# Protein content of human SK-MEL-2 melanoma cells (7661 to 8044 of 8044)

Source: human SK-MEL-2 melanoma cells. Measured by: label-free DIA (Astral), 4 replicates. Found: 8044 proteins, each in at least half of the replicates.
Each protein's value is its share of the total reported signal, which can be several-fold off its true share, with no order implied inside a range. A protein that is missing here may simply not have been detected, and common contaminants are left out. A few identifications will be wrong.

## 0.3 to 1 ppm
AADAT; AASDH; ABCC10; ABHD17B; AKIP1; ANKS3; ARL5A; ARMCX4; ASH1L.
ATP4A; AXIN1; AZGP1; BCL9; BRPF3; BTBD19; BTBD9; C15orf40; C16orf87.
C1orf43; C3orf33; C9orf50; CASP8AP2; CCDC106; CCNQ; CDC25B; CDIN1; CDKN2C.
CENATAC; CENPO; CEP104; CEP120; CEP83; CEP95; CHFR; CHSY1; CNNM2.
CNTROB; COL18A1; COP1; COX6A1; CPAP; CRAMP1; CRY1; CXXC5; DENND5A.
DEPDC7; DMWD; DNAJA4; DNER; DOCK3; DOK1; DYSF; EPM2A; FAM193A.
FAM204A; FAM219B; FAM89A; FANCF; FAS; FBRSL1; FBXL17; FBXL4; FBXO38.
FLRT3; FOSB; FOXC1; FOXM1; FRMD4B; FURIN; FXYD3; GAL3ST4; GALNT4.
GAS8; GBA2; GLIPR2; GMCL1; GPBP1; GPC1; GPX3; GRAMD1A; GRB14.
GRK5; HECA; HEG1; HMBOX1; HOXB7; HPGD; HSPA12B; IFI44; IFNGR1.
IFT70A; INO80D; INSIG2; IQCJ-SCHIP1/SCHIP1; JAG1; JUN; KAZN; KCNQ5; KCTD7.
KDM5D; KLC3; KLF3/KLF12; KLHL12; KLHL22; KMT5C; KXD1; LATS2; LIPE.
LRRC14; LSAMP; LSM10; LYSMD1; LYST; MAK/CILK1; MAP3K11; MAP3K3; MARCHF6.
METTL25; MFSD11; MFSD6; MGAM; MIB2; MIGA2; MINDY4; MOSPD3; MPHOSPH9.
MPV17L2; MYPN; NAV2; NOL4L; NUDT6; OSBPL7; OTUD3; PBX3; PCDHGC3.
PEX10; PEX2; PHF20L1; PHYKPL; PIK3C2B; PLEKHA8/PLEKHA8P1; POM121C; PPDPF; PPP1R14C.
PPP2R3C; PRR14; PXYLP1; QPCT; R3HCC1L; RALGAPA2; RAP2A; RCE1; REST.
RFFL; RFLNB; RFX7; RFXANK; RFXAP; RGPD5; RNF115; RNF130; RNF146.
RNF187; RNF5; RPAIN; RPGR; RPGRIP1L; RTP4; RUBCN; RXYLT1; S100PBP.
SAP18; SCAI; SECISBP2; SERAC1; SERGEF; SFRP1; SH3BP2; SHARPIN; SHROOM4.
SKIL; SLC12A6; SLC25A30; SLC35E1; SLC38A9; SLC49A4; SLCO3A1; SMAD1; SNAP47.
SORL1; SOS2; SP4; SPRED1; SPRTN; SREBF1; SSH2; STARD4; SUCO.
TAF11; TAFAZZIN; TENT5A; TESC; TFDP2; TIMM9; TLCD1; TMEM131L; TMEM260.
TMEM263; TMEM62; TMEM94; TOPORS; TRAF4; TRIM9; TRMO; TRMT12; TRNAU1AP.
TTC7A; TTLL5; TULP4; UBXN2A; UQCC4; USP46; USP53; UVSSA; VLDLR.
VSIR; WWC1; ZBTB14; ZBTB48; ZC3H10; ZFP62; ZKSCAN4; ZNF174; ZNF184.
ZNF219; ZNF362; ZNF410; ZNF445; ZNF562; ZNF608; ZNF639; ZNF655; ZNF692.
ZNF770; ZSCAN12.

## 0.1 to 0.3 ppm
AKIRIN2; ARHGAP24; ARL4A; ASAP3; ASPHD1; BLOC1S1; BMPR1A; CCDC152; CCDC85B; CCSER2; CDPF1; CEP68; CHSY3; DBF4; EID2; ELAC1.
ENTPD7; ESCO1; F2R; FAM161A; FAM185A; FAM193B; FANCE; FBXO46; FERRY3; FUT4; GPR155; GPRC5B; HELQ; HSP90AA2P; IFT43; INTS6L.
ITPRIPL2; KIF9; KLHL25; LENG9; LIPT1; LMF1; LPIN2; LRP12; LUZP4; MAF1; MAML1; MAP3K5; MDFIC; MGRN1; MRNIP; MYNN.
NDC1; NDEL1; NEK2; NFIA; NFKBIL1; NRBP2; PABIR1; PBLD; PDE7A; PGAP1; PKD1L3; PWWP3A; R3HDM2; RAB1C; RAPGEF2; RIPK4.
RNPEPL1; SCAND1; SEMA3B; SETD5; SLC25A38; SPRED2; SSH1; SUV39H2; TBC1D12; TCF4; TENM3; TENT4A; TMEM98; TNS2; TTC3; UST.
VGLL4; VPS9D1; ZBTB24; ZC3H12C; ZDHHC12; ZMAT5; ZNF335; ZNF696; ZNF791; ZNF865; ZUP1.

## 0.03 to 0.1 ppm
AP5B1; APOL1; ATP8B2; BBS1; BCLAF3; CAPN3; CDR2; CPEB1; DCLRE1A; DUS4L; FSD1L; HABP2; HES1; IL16; IL20RA; KIAA0232; LY96; MCPH1; MDM4; OSER1; PPP1R3B; PPRC1; PRDM4; PRKRIP1; RASEF; SERPINA5; SH3RF1; SLC6A8.
SLX4; SNX10; SPHK2; SUPT3H; TESK2; TIAM2; TMEM219; TRIM62; TYRO3; WDR90; ZNF689.

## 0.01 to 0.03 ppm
CBFA2T2; EGFL7; FIGN; HOXA4; HSF2; MED31; MEGF9; SAMD10.

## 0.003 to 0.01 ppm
CLN3.